Title: Mouse right atrium compared with right ventricle [1-294 of 1767]

Free walls of the right atrium and right ventricle were taken from the same mouse hearts and measured by label-free mass spectrometry. The right atrium receives venous blood and houses the pacemaker region, and it is thin-walled compared with the pumping right ventricle.

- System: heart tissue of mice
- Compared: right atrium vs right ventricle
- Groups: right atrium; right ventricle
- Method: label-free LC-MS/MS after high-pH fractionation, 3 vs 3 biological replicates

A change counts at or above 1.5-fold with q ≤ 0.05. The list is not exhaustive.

Of 4946 proteins tested, 845 were higher and 922 lower in “right atrium” than in “right ventricle”.

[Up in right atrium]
- Mybphl, Myosin-binding protein H-like [3100x, 3/3 agree, q=8e-06]
- Bmp10, Bone morphogenetic protein 10 [2700x, 3/3 agree, q=8e-06]
- Ccn2, CCN family member 2 [390x, 3/3 agree, q=5e-05]
- Lgals3, lectin, galactose binding, soluble 3 [300x, 3/3 agree, q=8e-06]
- Npr3, Atrial natriuretic peptide receptor 3 [94x, 3/3 agree, q=3e-05]
- Pdk3, [Pyruvate dehydrogenase (acetyl-transferring)] kinase isozyme 3, mitochondrial [66x, 3/3 agree, q=6e-06]
- Podn, Podocan [54x, 3/3 agree, q=0.0007]
- Prkag2, 5'-AMP-activated protein kinase subunit gamma-2 [53x, 3/3 agree, q=1e-05]
- Myl7, Myosin regulatory light chain 2, atrial isoform [52x, 3/3 agree, q=0.0003]
- Myl4, myosin, light polypeptide 4 [48x, 3/3 agree, q=3e-06]
- Mt3, Metallothionein-3 [41x, 3/3 agree, q=1e-05]
- Pam, Peptidyl-glycine alpha-amidating monooxygenase [39x, 3/3 agree, q=6e-06]
- Stard10, START domain-containing protein 10 [35x, 3/3 agree, q=3e-05]
- Tbc1d1, TBC1 domain family member 1 [32x, 3/3 agree, q=0.0001]
- Lrrn4, Leucine-rich repeat neuronal protein 4 [31x, 3/3 agree, q=7e-05]
- Aldh18a1, Delta-1-pyrroline-5-carboxylate synthase [30x, 3/3 agree, q=0.0002]
- Cyp2d22, cytochrome P450, family 2, subfamily d, polypeptide 22 [29x, 3/3 agree, q=2e-05]
- Gng2, Guanine nucleotide-binding protein G(I)/G(S)/G(O) subunit gamma-2 [22x, 3/3 agree, q=3e-05]
- Kcnj3, G protein-activated inward rectifier potassium channel 1 [22x, 3/3 agree, q=1e-05]
- Synpo2l, Synaptopodin 2-like protein [22x, 3/3 agree, q=0.0004]
- Nppa, Natriuretic peptides A [16x, 3/3 agree, q=0.0009]
- Plvap, plasmalemma vesicle associated protein [13x, 3/3 agree, q=0.0007]
- Fam114a1, Protein Noxp20 [12x, 3/3 agree, q=0.001]
- Gnao1, Guanine nucleotide-binding protein G(o) subunit alpha [12x, 3/3 agree, q=3e-06]
- Col1a2, Collagen alpha-2(I) chain [10x, 3/3 agree, q=0.01]
- Aldh1a2, Retinal dehydrogenase 2 [9.6x, 3/3 agree, q=0.002]
- Gltp, Glycolipid transfer protein [9.3x, 3/3 agree, q=0.001]
- Col14a1, collagen, type XIV, alpha 1 [9.1x, 3/3 agree, q=8e-06]
- Ptgs1, Prostaglandin G/H synthase 1 [9.1x, 3/3 agree, q=0.0005]
- Synm, Synemin [9x, 3/3 agree, q=0.002]
- Fkbp7, Peptidyl-prolyl cis-trans isomerase FKBP7 [8.9x, 3/3 agree, q=0.0007]
- Ablim2, actin-binding LIM protein 2 [8.9x, 3/3 agree, q=0.001]
- Cd9, CD9 antigen [8.3x, 3/3 agree, q=0.01]
- Angptl2, Angiopoietin-related protein 2 [7.9x, 3/3 agree, q=0.0002]
- Abat, 4-aminobutyrate aminotransferase, mitochondrial [7.5x, 3/3 agree, q=1e-05]
- Gpm6a, Neuronal membrane glycoprotein M6-a [7.4x, 3/3 agree, q=0.002]
- Cpe, Carboxypeptidase E [7.4x, 3/3 agree, q=5e-05]
- Aldh1b1, Aldehyde dehydrogenase X, mitochondrial [7.3x, 3/3 agree, q=6e-06]
- Slc14a1, Urea transporter 1 [7.3x, 2/2 agree, q=0.001]
- Dym, Dymeclin [7.2x, 2/2 agree, q=0.0002]
- Epha4, Ephrin type-A receptor 4 [7x, 3/3 agree, q=0.0002]
- Nt5dc2, 5-nucleotidase domain containing 2 [6.9x, 3/3 agree, q=0.0004]
- Nppb, Natriuretic peptides B [6.8x, 3/3 agree, q=0.02]
- Sbk2, Serine/threonine-protein kinase SBK2 [6.7x, 3/3 agree, q=2e-05]
- Stxbp2, Syntaxin-binding protein 2 [6.7x, 3/3 agree, q=0.0002]
- Sgce, Epsilon-sarcoglycan [6.7x, 3/3 agree, q=0.001]
- Dpp4, Dipeptidyl peptidase 4 [6.7x, 3/3 agree, q=0.0002]
- Fgl2, Fibroleukin [6.6x, 3/3 agree, q=6e-05]
- Cab39l, Calcium-binding protein 39-like [6.6x, 3/3 agree, q=0.0003]
- Efemp2, epidermal growth factor-containing fibulin-like extracellular matrix protein 2 [6.6x, 3/3 agree, q=0.0006]
- Basp1, Brain acid soluble protein 1 [6.6x, 3/3 agree, q=0.0002]
- Dpt, Dermatopontin [6.5x, 3/3 agree, q=0.0003]
- Abcd4, Lysosomal cobalamin transporter ABCD4 [6.5x, 3/3 agree, q=0.0008]
- Cdh11, Cadherin-11 [6.4x, 3/3 agree, q=0.01]
- Gnb5, Guanine nucleotide-binding protein subunit beta-5 [6.3x, 3/3 agree, q=2e-05]
- Pick1, protein interacting with C kinase 1 [6.2x, 3/3 agree, q=0.0005]
- Postn, Periostin [5.4x, 3/3 agree, q=0.0002]
- Hnrnpc, Heterogeneous nuclear ribonucleoproteins C1/C2 [5.3x, 3/3 agree, q=0.0004]
- Gp5, glycoprotein 5 (platelet) [5.3x, 3/3 agree, q=0.04]
- Fbln1, Fibulin-1 [5.2x, 3/3 agree, q=2e-05]
- Ces2g, carboxylesterase 2G [5.2x, 3/3 agree, q=0.002]
- Emilin1, EMILIN-1 [5x, 3/3 agree, q=0.02]
- Rgs6, regulator of G-protein signaling 6 [5x, 3/3 agree, q=8e-05]
- Rps6ka5, Ribosomal protein S6 kinase alpha-5 [5x, 3/3 agree, q=0.001]
- Efhd2, EF hand domain containing 2 [4.9x, 3/3 agree, q=2e-05]
- Aldh16a1, aldehyde dehydrogenase 16 family, member A1 [4.8x, 3/3 agree, q=0.001]
- Cemip2, Cell surface hyaluronidase [4.8x, 3/3 agree, q=0.004]
- Tm9sf4, Transmembrane 9 superfamily member 4 [4.7x, 3/3 agree, q=0.02]
- Itga2, Integrin alpha-2 [4.7x, 3/3 agree, q=0.02]
- Scrn1, Secernin-1 [4.7x, 3/3 agree, q=0.0002]
- Man2a1, Alpha-mannosidase 2 [4.5x, 3/3 agree, q=0.003]
- Ica1, Islet cell autoantigen 1 [4.4x, 3/3 agree, q=0.001]
- Abi3bp, ABI gene family, member 3 (NESH) binding protein [4.4x, 3/3 agree, q=0.001]
- Prelp, Prolargin [4.4x, 3/3 agree, q=0.0003]
- Ppl, periplakin [4.3x, 3/3 agree, q=0.0007]
- Atp2a1, Sarcoplasmic/endoplasmic reticulum calcium ATPase 1 [4.2x, 3/3 agree, q=0.009]
- Psd3, PH and SEC7 domain-containing protein 3 [4.2x, 3/3 agree, q=0.005]
- Adipoq, Adiponectin [4.1x, 3/3 agree, q=0.002]
- Col6a6, Collagen alpha-6(VI) chain [4.1x, 3/3 agree, q=5e-05]
- Ergic1, Endoplasmic reticulum-Golgi intermediate compartment protein 1 [4.1x, 3/3 agree, q=0.0009]
- Ca8, Carbonic anhydrase-related protein [4.1x, 3/3 agree, q=0.004]
- Plcd3, 1-phosphatidylinositol 4,5-bisphosphate phosphodiesterase delta-3 [4x, 3/3 agree, q=0.0002]
- Krt8, Keratin, type II cytoskeletal 8 [4x, 3/3 agree, q=0.003]
- Adss2, Adenylosuccinate synthetase isozyme 2 [4x, 3/3 agree, q=0.008]
- Tmem43, Transmembrane protein 43 [4x, 3/3 agree, q=0.0005]
- Sec14l2, SEC14-like protein 2 [3.9x, 3/3 agree, q=0.01]
- Rhag, Ammonium transporter Rh type A [3.9x, 3/3 agree, q=0.01]
- Arf1/Arf3, ADP-ribosylation factor 1 [3.9x, 3/3 agree, q=0.0002]
- Pdlim3, PDZ and LIM domain protein 3 [3.8x, 3/3 agree, q=9e-05]
- Anpep, Aminopeptidase N [3.8x, 3/3 agree, q=2e-05]
- Ano10, Anoctamin-10 [3.8x, 3/3 agree, q=0.001]
- Rbp1, Retinol-binding protein 1 [3.8x, 3/3 agree, q=0.0004]
- Reck, Reversion-inducing cysteine-rich protein with Kazal motifs [3.8x, 3/3 agree, q=0.003]
- Rabgap1l, Rab GTPase-activating protein 1-like [3.7x, 3/3 agree, q=8e-05]
- Tmsb15l, thymosin beta 15b like [3.7x, 3/3 agree, q=0.002]
- Sdf4, 45 kDa calcium-binding protein [3.7x, 3/3 agree, q=0.0002]
- Stt3a, Dolichyl-diphosphooligosaccharide--protein glycosyltransferase subunit STT3A [3.7x, 3/3 agree, q=0.003]
- Ptk2b, PTK2 protein tyrosine kinase 2 beta [3.7x, 3/3 agree, q=0.0003]
- Casp3, Caspase-3 [3.7x, 3/3 agree, q=0.0006]
- Chrm2, Muscarinic acetylcholine receptor M2 [3.7x, 3/3 agree, q=0.0006]
- Ndnf, Protein NDNF [3.7x, 3/3 agree, q=0.02]
- Ly6g6f, lymphocyte antigen 6 complex, locus G6F [3.7x, 2/2 agree, q=0.004]
- Dhx9, DEAH (Asp-Glu-Ala-His) box polypeptide 9 [3.7x, 3/3 agree, q=0.0001]
- Nt5e, 5'-nucleotidase [3.7x, 3/3 agree, q=0.0004]
- Spryd7, SPRY domain-containing protein 7 [3.7x, 3/3 agree, q=0.0001]
- Alox12, Polyunsaturated fatty acid lipoxygenase ALOX12 [3.6x, 3/3 agree, q=0.05]
- Igfbp5, Insulin-like growth factor-binding protein 5 [3.6x, 3/3 agree, q=0.006]
- Ugdh, UDP-glucose 6-dehydrogenase [3.6x, 3/3 agree, q=0.002]
- Myadm, Myeloid-associated differentiation marker [3.6x, 3/3 agree, q=0.002]
- Vwf, Von Willebrand factor homolog [3.6x, 3/3 agree, q=0.0001]
- Dap, Death-associated protein 1 [3.5x, 3/3 agree, q=0.004]
- Stxbp6, syntaxin binding protein 6 (amisyn) [3.5x, 3/3 agree, q=0.0006]
- Maoa, Amine oxidase [flavin-containing] A [3.5x, 3/3 agree, q=7e-05]
- Tbc1d8b, TBC1 domain family member 8B [3.5x, 3/3 agree, q=0.001]
- Pcolce, Procollagen C-endopeptidase enhancer 1 [3.4x, 3/3 agree, q=0.005]
- Ociad2, OCIA domain-containing protein 2 [3.4x, 3/3 agree, q=0.003]
- Arfgap3, ADP-ribosylation factor GTPase activating protein 3 [3.4x, 3/3 agree, q=0.0003]
- Dpep1, Dipeptidase 1 [3.4x, 3/3 agree, q=0.0006]
- Treml1, Trem-like transcript 1 protein [3.4x, 3/3 agree, q=0.03]
- Gpc4, Glypican-4 [3.4x, 3/3 agree, q=0.0002]
- Akr1b8, Aldose reductase-related protein 2 [3.4x, 3/3 agree, q=0.0002]

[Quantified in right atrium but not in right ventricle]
- Ak9, Adenylate kinase 9 [3/3 replicates]
- Zcchc6, zinc finger, CCHC domain containing 6 [3/3 replicates]
- Sort1, Sortilin [3/3 replicates]
- Msln, mesothelin [3/3 replicates]
- Cyp2s1, Cytochrome P450 2S1 [3/3 replicates]
- Upk3b, uroplakin 3B [3/3 replicates]
- Anxa9, Annexin A9 [3/3 replicates]
- Lgals7, lectin, galactose binding, soluble 7 [3/3 replicates]
- Cyria, CYFIP-related Rac1 interactor A [3/3 replicates]
- Cpne5, Copine-5 [3/3 replicates]
- Ints6, Integrator complex subunit 6 [3/3 replicates]
- Ppp1r1b, Protein phosphatase 1 regulatory subunit 1B [3/3 replicates]
- Vsig4, V-set and immunoglobulin domain containing 4 [3/3 replicates]
- Entpd5, ectonucleoside triphosphate diphosphohydrolase 5 [3/3 replicates]
- Dynlt3, Dynein light chain Tctex-type 3 [3/3 replicates]
- Renbp, renin binding protein [3/3 replicates]
- Fkbp11, Peptidyl-prolyl cis-trans isomerase FKBP11 [3/3 replicates]
- Hamp, Hepcidin [3/3 replicates]
- Mbp, Myelin basic protein [3/3 replicates]
- Tmem119, Transmembrane protein 119 [3/3 replicates]
- Slco3a1, Solute carrier organic anion transporter family member 3A1 [3/3 replicates]
- Mtnd5, NADH-ubiquinone oxidoreductase chain 5 [3/3 replicates]
- Sphkap, SPHK1 interactor, AKAP domain containing [3/3 replicates]
- Slc38a10, Solute carrier family 38 member 10 [3/3 replicates]
- Tmem163, Transmembrane protein 163 [3/3 replicates]
- Ugt1a7, UDP-glucuronosyltransferase 1A7 [3/3 replicates]
- Tbc1d23, TBC1 domain family member 23 [3/3 replicates]
- Slc2a3, Solute carrier family 2, facilitated glucose transporter member 3 [3/3 replicates]
- Cgnl1, Cingulin-like protein 1 [3/3 replicates]
- Anxa8, Annexin A8 [3/3 replicates]
- Gas1, Growth arrest-specific protein 1 [3/3 replicates]
- Prcp, Lysosomal Pro-X carboxypeptidase [3/3 replicates]
- Psmb9, proteasome (prosome, macropain) subunit, beta type 9 (large multifunctional peptidase 2) [3/3 replicates]
- Smoc1, SPARC related modular calcium binding 1 [3/3 replicates]
- Chil3, Chitinase-like protein 3 [3/3 replicates]
- Vsnl1, Visinin-like protein 1 [3/3 replicates]
- Mgam, maltase-glucoamylase [3/3 replicates]
- Cpsf3, Cleavage and polyadenylation specificity factor subunit 3 [3/3 replicates]
- Bak1, Bcl-2 homologous antagonist/killer [3/3 replicates]
- Nat2, Arylamine N-acetyltransferase 2 [3/3 replicates]

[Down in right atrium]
- Fbp2, Fructose-1,6-bisphosphatase isozyme 2 [110x, 3/3 agree, q=3e-06]
- Ogdhl, oxoglutarate dehydrogenase-like [73x, 3/3 agree, q=6e-06]
- Myl2, Myosin regulatory light chain 2, ventricular/cardiac muscle isoform [50x, 3/3 agree, q=5e-07]
- Plin5, Perilipin-5 [37x, 3/3 agree, q=1e-05]
- Homer2, Homer protein homolog 2 [29x, 3/3 agree, q=3e-05]
- Smyd2, N-lysine methyltransferase SMYD2 [26x, 3/3 agree, q=2e-05]
- Aldob, Fructose-bisphosphate aldolase B [25x, 2/2 agree, q=0.0006]
- Myot, Myotilin [17x, 3/3 agree, q=0.0004]
- Myl3, Myosin light chain 3 [15x, 3/3 agree, q=3e-06]
- Ptgds, Prostaglandin-H2 D-isomerase [15x, 3/3 agree, q=2e-05]
- Abcc9, ATP-binding cassette sub-family C member 9 [13x, 3/3 agree, q=0.0007]
- Gpt, Alanine aminotransferase 1 [12x, 3/3 agree, q=8e-06]
- Ucp3, Putative mitochondrial transporter UCP3 [9.8x, 3/3 agree, q=9e-05]
- Plin2, Perilipin-2 [9.7x, 3/3 agree, q=5e-05]
- Phyhd1, phytanoyl-CoA dioxygenase domain containing 1 [9.5x, 3/3 agree, q=3e-05]
- Tacc2, transforming, acidic coiled-coil containing protein 2 [9.4x, 3/3 agree, q=4e-06]
- Pln, Phospholamban [9.3x, 3/3 agree, q=3e-05]
- Gsto1, Glutathione S-transferase omega-1 [9.3x, 3/3 agree, q=3e-06]
- Ivns1abp, Influenza virus NS1A-binding protein homolog [9x, 3/3 agree, q=0.005]
- Bdh1, D-beta-hydroxybutyrate dehydrogenase, mitochondrial [8x, 3/3 agree, q=0.0001]
- Cebpzos, Protein CEBPZOS [7.9x, 3/3 agree, q=4e-05]
- Cox7c, Cytochrome c oxidase subunit 7C, mitochondrial [7.8x, 3/3 agree, q=0.0004]
- Tesc, Calcineurin B homologous protein 3 [7.5x, 2/2 agree, q=0.005]
- C1qbp, complement component 1, q subcomponent binding protein [7.1x, 3/3 agree, q=0.0009]
- Atp5mj, ATP synthase F(0) complex subunit j, mitochondrial [6.5x, 3/3 agree, q=0.002]
- Uqcc3, Ubiquinol-cytochrome-c reductase complex assembly factor 3 [6.3x, 3/3 agree, q=0.0001]
- Fmc1, Protein FMC1 homolog [6.1x, 3/3 agree, q=0.0003]
- Cavin4, Caveolae-associated protein 4 [6.1x, 3/3 agree, q=2e-05]
- Rpl3l, Large ribosomal subunit protein uL3-like [5.9x, 3/3 agree, q=2e-05]
- Acot1, Acyl-coenzyme A thioesterase 1 [5.9x, 3/3 agree, q=0.0001]
- Dhrs4, Dehydrogenase/reductase SDR family member 4 [5.6x, 3/3 agree, q=8e-06]
- Mapt, Microtubule-associated protein tau [5.6x, 3/3 agree, q=2e-05]
- Sod2, Superoxide dismutase [Mn], mitochondrial [5.6x, 3/3 agree, q=8e-06]
- Timm8a1, Mitochondrial import inner membrane translocase subunit Tim8 A [5.3x, 3/3 agree, q=0.0002]
- Ehhadh, Peroxisomal bifunctional enzyme [5.3x, 3/3 agree, q=0.0003]
- Lmcd1, LIM and cysteine-rich domains protein 1 [5.3x, 3/3 agree, q=2e-05]
- Coq10a, coenzyme Q10 homolog A (yeast) [5.3x, 3/3 agree, q=3e-05]
- Ckmt2, Creatine kinase S-type, mitochondrial [5.3x, 3/3 agree, q=8e-06]
- Myh3, Myosin-3 [5.2x, 3/3 agree, q=0.001]
- Gcsh, Glycine cleavage system H protein, mitochondrial [5.2x, 3/3 agree, q=7e-05]
- Eci2, Enoyl-CoA delta isomerase 2 [5.1x, 3/3 agree, q=8e-06]
- Acox1, Peroxisomal acyl-coenzyme A oxidase 1 [4.8x, 3/3 agree, q=3e-05]
- Ppif, Peptidyl-prolyl cis-trans isomerase F, mitochondrial [4.7x, 3/3 agree, q=6e-05]
- Lyrm7, Complex III assembly factor LYRM7 [4.6x, 3/3 agree, q=0.0001]
- Dnajc19, DnaJ (Hsp40) homolog, subfamily C, member 19 [4.6x, 3/3 agree, q=6e-05]
- Cpt2, Carnitine O-palmitoyltransferase 2, mitochondrial [4.6x, 3/3 agree, q=8e-06]
- Mrpl51, Large ribosomal subunit protein mL51 [4.5x, 3/3 agree, q=0.0001]
- Fblim1, Filamin-binding LIM protein 1 [4.5x, 3/3 agree, q=2e-05]
- Acot2, Acyl-coenzyme A thioesterase 2, mitochondrial [4.5x, 3/3 agree, q=1e-05]
- Slc25a13, Electrogenic aspartate/glutamate antiporter SLC25A13, mitochondrial [4.5x, 3/3 agree, q=2e-05]
- Macrod1, ADP-ribose glycohydrolase MACROD1 [4.4x, 3/3 agree, q=4e-05]
- Etfrf1, Electron transfer flavoprotein regulatory factor 1 [4.4x, 3/3 agree, q=0.0001]
- Adhfe1, Hydroxyacid-oxoacid transhydrogenase, mitochondrial [4.4x, 3/3 agree, q=2e-05]
- Cisd3, CDGSH iron-sulfur domain-containing protein 3, mitochondrial [4.4x, 3/3 agree, q=6e-05]
- Prxl2b, Prostamide/prostaglandin F synthase [4.4x, 3/3 agree, q=6e-05]
- Ak4, Adenylate kinase 4, mitochondrial [4.3x, 3/3 agree, q=0.0003]
- Hadh, Hydroxyacyl-coenzyme A dehydrogenase, mitochondrial [4.3x, 3/3 agree, q=8e-06]
- Tfam, Transcription factor A, mitochondrial [4.3x, 3/3 agree, q=0.0004]
- Romo1, Reactive oxygen species modulator 1 [4.3x, 3/3 agree, q=0.0004]
- Auh, AU RNA binding protein/enoyl-coenzyme A hydratase [4.2x, 3/3 agree, q=3e-05]
- Coq7, NADPH-dependent 3-demethoxyubiquinone 3-hydroxylase, mitochondrial [4.2x, 3/3 agree, q=7e-05]
- Eci1, enoyl-Coenzyme A delta isomerase 1 [4.2x, 3/3 agree, q=6e-06]
- Mrpl12, Large ribosomal subunit protein bL12m [4.2x, 3/3 agree, q=0.0001]
- Hadhb, Trifunctional enzyme subunit beta, mitochondrial [4.2x, 3/3 agree, q=8e-06]
- Hadha, Trifunctional enzyme subunit alpha, mitochondrial [4.1x, 3/3 agree, q=8e-06]
- Atp5f1d, ATP synthase F(1) complex subunit delta, mitochondrial [4.1x, 3/3 agree, q=0.007]
- Shmt1, Serine hydroxymethyltransferase, cytosolic [4.1x, 3/3 agree, q=0.003]
- Suclg1, Succinate--CoA ligase [ADP/GDP-forming] subunit alpha, mitochondrial [4.1x, 3/3 agree, q=7e-05]
- Ndufab1, Acyl carrier protein, mitochondrial [4.1x, 3/3 agree, q=2e-05]
- Nucks1, Nuclear ubiquitous casein and cyclin-dependent kinase substrate 1 [4.1x, 3/3 agree, q=0.01]
- Cox6a2, Cytochrome c oxidase subunit 6A2, mitochondrial [4x, 3/3 agree, q=0.001]
- Bphl, Serine hydrolase BPHL [4x, 3/3 agree, q=9e-05]
- Hk2, Hexokinase-2 [4x, 3/3 agree, q=1e-05]
- Fah, Fumarylacetoacetase [4x, 3/3 agree, q=0.003]
- Ndufa8, NADH dehydrogenase [ubiquinone] 1 alpha subcomplex subunit 8 [4x, 3/3 agree, q=3e-05]
- Iba57, Iron-sulfur cluster assembly factor IBA57, mitochondrial [4x, 3/3 agree, q=3e-05]
- Map3k5, Mitogen-activated protein kinase kinase kinase 5 [4x, 2/2 agree, q=0.003]
- Triap1, TP53-regulated inhibitor of apoptosis 1 [4x, 3/3 agree, q=7e-05]
- Bcat2, Branched-chain-amino-acid aminotransferase, mitochondrial [3.9x, 3/3 agree, q=2e-05]
- Slc25a42, Mitochondrial coenzyme A transporter SLC25A42 [3.9x, 3/3 agree, q=7e-05]
- Ybx2, Y box protein 2 [3.9x, 2/2 agree, q=0.003]
- Mtfp1, Mitochondrial fission process protein 1 [3.9x, 3/3 agree, q=0.0001]
- Mrpl42, Large ribosomal subunit protein mL42 [3.9x, 3/3 agree, q=0.0004]
- Cox17, Cytochrome c oxidase copper chaperone [3.9x, 3/3 agree, q=4e-05]
- Coq6, Ubiquinone biosynthesis monooxygenase COQ6, mitochondrial [3.9x, 3/3 agree, q=2e-05]
- Ephx2, Bifunctional epoxide hydrolase 2 [3.8x, 3/3 agree, q=2e-05]
- Chchd5, Coiled-coil-helix-coiled-coil-helix domain-containing protein 5 [3.8x, 3/3 agree, q=0.001]
- Ech1, Delta(3,5)-Delta(2,4)-dienoyl-CoA isomerase, mitochondrial [3.8x, 3/3 agree, q=3e-05]
- Cox6c, Cytochrome c oxidase subunit 6C [3.8x, 3/3 agree, q=7e-05]
- Uqcc6, Ubiquinol-cytochrome c reductase complex assembly factor 6 [3.8x, 2/2 agree, q=0.01]
- Ndufa12, NADH dehydrogenase (ubiquinone) 1 alpha subcomplex, 12 [3.8x, 3/3 agree, q=2e-05]
- Ndufaf6, NADH dehydrogenase (ubiquinone) complex I, assembly factor 6 [3.8x, 3/3 agree, q=0.0002]
- Cd300lg, CMRF35-like molecule 9 [3.7x, 3/3 agree, q=0.0004]
- Oxct1, Succinyl-CoA:3-ketoacid coenzyme A transferase 1, mitochondrial [3.7x, 3/3 agree, q=1e-05]
- Gipc3, PDZ domain-containing protein GIPC3 [3.7x, 2/2 agree, q=0.03]
- Acad11, acyl-Coenzyme A dehydrogenase family, member 11 [3.7x, 3/3 agree, q=3e-05]
- Cox7a1, Cytochrome c oxidase subunit 7A1, mitochondrial [3.7x, 3/3 agree, q=0.009]
- Fau, Ubiquitin-like FUBI-ribosomal protein eS30 fusion protein [3.7x, 3/3 agree, q=0.01]
- Ndufs8, NADH dehydrogenase [ubiquinone] iron-sulfur protein 8, mitochondrial [3.7x, 3/3 agree, q=5e-05]
- Ndufb9, NADH dehydrogenase [ubiquinone] 1 beta subcomplex subunit 9 [3.7x, 3/3 agree, q=3e-05]
- Lactb, Serine beta-lactamase-like protein LACTB, mitochondrial [3.7x, 3/3 agree, q=0.0003]
- Nqo1, NAD(P)H dehydrogenase [quinone] 1 [3.7x, 3/3 agree, q=7e-05]
- Plin3, Perilipin-3 [3.7x, 3/3 agree, q=4e-05]
- Slc25a22, Mitochondrial glutamate carrier 1 [3.6x, 3/3 agree, q=0.0001]
- Atp5if1, ATPase inhibitor, mitochondrial [3.6x, 3/3 agree, q=0.0001]
- Coq3, Ubiquinone biosynthesis O-methyltransferase, mitochondrial [3.6x, 3/3 agree, q=4e-05]
- Metap1d, Methionine aminopeptidase 1D, mitochondrial [3.6x, 3/3 agree, q=0.002]
- Micos13, MICOS complex subunit MIC13 [3.6x, 3/3 agree, q=0.007]
- Acadm, Medium-chain specific acyl-CoA dehydrogenase, mitochondrial [3.6x, 3/3 agree, q=3e-05]
- Tha1, threonine aldolase 1 [3.6x, 3/3 agree, q=0.0002]
- Amacr, Alpha-methylacyl-CoA racemase [3.6x, 3/3 agree, q=5e-05]
- Ndufa7, NADH dehydrogenase [ubiquinone] 1 alpha subcomplex subunit 7 [3.5x, 3/3 agree, q=0.0003]
- Rpl35, Large ribosomal subunit protein uL29 [3.5x, 3/3 agree, q=0.001]
- Vwa8, von Willebrand factor A domain-containing protein 8 [3.5x, 3/3 agree, q=1e-05]
- Ndufs5, NADH dehydrogenase [ubiquinone] iron-sulfur protein 5 [3.5x, 3/3 agree, q=4e-05]
- Pter, N-acetyltaurine hydrolase [3.5x, 3/3 agree, q=0.0003]
- Mrps10, mitochondrial ribosomal protein S10 [3.5x, 3/3 agree, q=0.0007]
- Echs1, Enoyl-CoA hydratase, mitochondrial [3.5x, 3/3 agree, q=2e-05]
- Mlycd, Malonyl-CoA decarboxylase, mitochondrial [3.5x, 3/3 agree, q=2e-05]
- Acot13, Acyl-coenzyme A thioesterase 13 [3.5x, 3/3 agree, q=0.0001]
- Nnt, nicotinamide nucleotide transhydrogenase [3.4x, 3/3 agree, q=2e-05]

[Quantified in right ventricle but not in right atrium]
- Msrb1, Methionine-R-sulfoxide reductase B1 [3/3 replicates]
- Acta1, Actin, alpha skeletal muscle [3/3 replicates]
- Chd6, Chromodomain-helicase-DNA-binding protein 6 [3/3 replicates]
- Slc25a34, Solute carrier family 25 member 34 [3/3 replicates]
- Ppp2cb, Serine/threonine-protein phosphatase 2A catalytic subunit beta isoform [3/3 replicates]
- Dnajc4, DnaJ (Hsp40) homolog, subfamily C, member 4 [3/3 replicates]
- ENSMUSG00000037145, RIKEN cDNA 2210407C18 gene [3/3 replicates]
- Ppp3cc, Serine/threonine-protein phosphatase 2B catalytic subunit gamma isoform [3/3 replicates]
- Thap4, Peroxynitrite isomerase THAP4 [3/3 replicates]
- Plbd1, phospholipase B domain containing 1 [3/3 replicates]
- Coa5, Cytochrome c oxidase assembly factor 5 [3/3 replicates]
- Lyrm2, LYR motif-containing protein 2 [3/3 replicates]

Bmp10, a right-atrial growth factor, and the acetylcholine-activated potassium channel subunit Kcnj3 are much higher in the atrium together with atrial light chains and natriuretic peptide A. The ventricle has more Myl2, phospholamban, Plin5 and Ucp3, in line with its heavier reliance on fatty acid oxidation. Mesothelin and uroplakin 3B, detected only in the atrium, likely come from the epicardial lining.